THO complex subunit 4 isoform X2 (XP_020922091.1), Sus scrofa

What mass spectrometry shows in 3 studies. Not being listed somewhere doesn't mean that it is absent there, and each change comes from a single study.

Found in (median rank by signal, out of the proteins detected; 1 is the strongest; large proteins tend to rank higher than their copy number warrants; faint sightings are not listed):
muscle satellite cells | #860 of 2700 (1 study)
skeletal muscle (thigh) | #1000 of 1700 (1 study)
skeletal muscle (upper arm) | #1100 of 1600 (1 study)
heart | #1100 of 1700 (1 study)